Effect of the copper chelator bathocuproine sulfonate on the Rhodobacter capsulatus SB1003 proteome

Rhodobacter capsulatus cells were grown semi-aerobically in minimal medium containing 5 mM bathocuproine sulfonate, a Cu(I) chelator that limits copper availability, and compared with cells in standard medium with about 0.3 µM copper. Copper-dependent enzymes such as the cbb3-type cytochrome c oxidase and nitrous-oxide reductase cannot be assembled properly when copper is scarce.

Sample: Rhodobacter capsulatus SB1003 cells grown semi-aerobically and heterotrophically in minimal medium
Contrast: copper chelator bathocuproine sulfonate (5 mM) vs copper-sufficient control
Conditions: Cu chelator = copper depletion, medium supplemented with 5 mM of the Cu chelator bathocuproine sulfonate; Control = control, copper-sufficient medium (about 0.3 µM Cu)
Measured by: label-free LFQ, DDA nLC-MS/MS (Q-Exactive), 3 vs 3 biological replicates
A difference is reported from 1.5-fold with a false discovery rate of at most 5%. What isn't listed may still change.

Of 1936 proteins tested, 15 were higher and 25 lower in “Cu chelator” than in “Control”.

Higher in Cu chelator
RCAP_rcc00890 (Twin-arginine translocation pathway signal protein) [D5AQ68]	320×, 3/3 agree
cydA (D5AQM0_RHOCB Cytochrome d ubiquinol oxidase, subunit I) [D5AQM0]	5.2×, 3/3 agree
nosR (D5AVJ7_RHOCB Nitrous-oxide reductase expression regulator NosR) [D5AVJ7]	2.9×, 3/3 agree
actP1 (D5AU53_RHOCB Cation/acetate symporter ActP-1) [D5AU53]	2.6×, 3/3 agree
RCAP_rcc03524 (D5ATD7_RHOCB Flagellar FlaF family protein) [D5ATD7]	2.5×, 2/2 agree
RCAP_rcc02632 (D5AN72_RHOCB HAD-superfamily hydrolase, subfamily IA, variant 1) [D5AN72]	2.1×, 3/3 agree
RCAP_rcc02345 (Uncharacterized protein) [D5ALL4]	2×, 3/3 agree
RCAP_rcc03235 (D5ARF4_RHOCB Monosacharide ABC transporter, permease protein) [D5ARF4]	1.8×, 3/3 agree
RCAP_rcc03148 (DUF306 domain-containing protein) [D5AR67]	1.8×, 3/3 agree
argH2 (D5AVS2_RHOCB Argininosuccinate lyase) [D5AVS2]	1.8×, 3/3 agree
cobJ (D5AV06_RHOCB Precorrin-3B C17-methyltransferase) [D5AV06]	1.6×, 3/3 agree
RCAP_rcc00133 (DUF2076 domain-containing protein) [D5AKQ6]	1.6×, 3/3 agree

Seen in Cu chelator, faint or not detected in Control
RCAP_rcc01028 (D5AQY2_RHOCB Iron siderophore/cobalamin ABC transporter, periplasmic iron siderophore/cobalamin-binding protein) [D5AQY2]	3/3 replicates
RCAP_rcc00380 (D5AM75_RHOCB Transglycosylase, Slt family) [D5AM75]	3/3 replicates
RCAP_rcc00886 (D5AQ64_RHOCB ABC transporter, ATP-binding protein) [D5AQ64]	3/3 replicates

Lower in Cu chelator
nosZ (D5AVJ6_RHOCB Nitrous-oxide reductase) [D5AVJ6]	13×, 3/3 agree
ccoP (Cbb3-type cytochrome c oxidase subunit CcoP) [D5ARP7]	5.8×, 3/3 agree
ccoO (D5ARP5_RHOCB Cytochrome c oxidase, Cbb3-type, subunit II) [D5ARP5]	5.7×, 3/3 agree
ccoN (D5ARP4_RHOCB Cytochrome c oxidase, Cbb3-type, subunit I) [D5ARP4]	2.7×, 2/2 agree
flgE (D5AUZ3_RHOCB Flagellar hook protein FlgE) [D5AUZ3]	2.6×, 3/3 agree
RCAP_rcc00142 (DUF6473 domain-containing protein) [D5AKR5]	2.4×, 3/3 agree
RCAP_rcc01139 (Uncharacterized protein) [D5ARM6]	2.4×, 3/3 agree
mcpH (D5AU32_RHOCB Methyl-accepting chemotaxis protein McpH) [D5AU32]	2.3×, 3/3 agree
RCAP_rcc00504 (D5AMY0_RHOCB ATPase, PP-loop family) [D5AMY0]	2.2×, 3/3 agree
cheW2 (D5AU70_RHOCB Chemotaxis protein CheW-2) [D5AU70]	2.2×, 3/3 agree
RCAP_rcc03067 (Imelysin-like domain-containing protein) [D5AQK2]	2.2×, 3/3 agree
ccoG (D5ARP8_RHOCB Cytochrome c oxidase, Cbb3-type, accessory protein CcoG) [D5ARP8]	2.1×, 3/3 agree
RCAP_rcc00747 (Phasin domain-containing protein) [D5APE0]	2.1×, 3/3 agree
RCAP_rcc03176 (D5AR95_RHOCB PAS/PAC sensor domain protein) [D5AR95]	2×, 3/3 agree
cheW1 (D5ASK9_RHOCB Chemotaxis protein CheW-1) [D5ASK9]	2×, 3/3 agree
cheR3 (D5AU69_RHOCB Chemotaxis protein methyltransferase) [D5AU69]	1.8×, 3/3 agree
cheY3 (D5AU72_RHOCB Chemotaxis protein CheY-3) [D5AU72]	1.8×, 3/3 agree
cheY1 (D5ASK7_RHOCB Chemotaxis protein CheY-1) [D5ASK7]	1.8×, 3/3 agree
cheA2 (D5AU71_RHOCB Histidine kinase) [D5AU71]	1.8×, 3/3 agree
RCAP_rcc01114 (D5ARK1_RHOCB OmpA/MotB domain protein) [D5ARK1]	1.8×, 3/3 agree
ushA (D5AN57_RHOCB 5-nucleotidase) [D5AN57]	1.6×, 3/3 agree
RCAP_rcc01064 (Uncharacterized protein) [D5AR18]	1.6×, 3/3 agree
RCAP_rcc02069 (D5AV31_RHOCB TPR repeat domain protein) [D5AV31]	1.5×, 3/3 agree

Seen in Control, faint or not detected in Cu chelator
RCAP_rcc02139 (D5AV87_RHOCB Methyl-accepting chemotaxis protein) [D5AV87]	3/3 replicates
RCAP_rcc01272 (Uncharacterized protein) [D5ASD6]	3/3 replicates

Subunits N, O, P and the accessory protein G of the cbb3-type cytochrome c oxidase fall, as does nitrous-oxide reductase, whereas subunit I of the copper-independent cytochrome bd ubiquinol oxidase rises, suggesting a shift in respiratory terminal oxidases. A large set of chemotaxis proteins (CheW, CheY, CheA, CheR and methyl-accepting chemotaxis proteins) and the flagellar hook protein are also lower. An uncharacterised twin-arginine-translocated protein shows the strongest rise.